**metG, Methionine--tRNA ligase in Bacillus subtilis**

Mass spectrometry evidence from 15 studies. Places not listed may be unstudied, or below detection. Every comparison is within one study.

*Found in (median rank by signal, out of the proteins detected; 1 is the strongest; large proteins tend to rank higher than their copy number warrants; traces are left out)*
spores and germinating cells [#42 of 1500 (1 study)]
spores [#69 of 1500 (2 studies, 66 to 72)]
pellicle biofilm [#180 of 2500 (1 study)]
cultured cells [#190 of 1600 (9 studies, middle half 170 to 220)]

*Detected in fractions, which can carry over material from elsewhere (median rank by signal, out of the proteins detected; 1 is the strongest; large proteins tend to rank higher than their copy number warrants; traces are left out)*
cultured cells, soluble fraction [#260 of 1700 (1 study)]
cultured cells, cytosol [#200 of 930 (2 studies, 160 to 250)]